Small ribosomal subunit protein bS20c (rps20) in Phaeodactylum tricornutum

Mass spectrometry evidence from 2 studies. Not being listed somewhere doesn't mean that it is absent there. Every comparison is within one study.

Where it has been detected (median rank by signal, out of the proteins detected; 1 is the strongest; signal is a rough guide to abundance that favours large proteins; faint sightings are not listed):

cultured cells [no. 1500 of 3300 (2 studies, 990 to 2100)]
cultured cells (Phaeodactylum tricornutum with Rhodophyticola sp.) [no. 2100 of 4600 (1 study)]
cultured cells (Phaeodactylum tricornutum with Marinobacter sp.) [no. 2000 of 4300 (1 study)]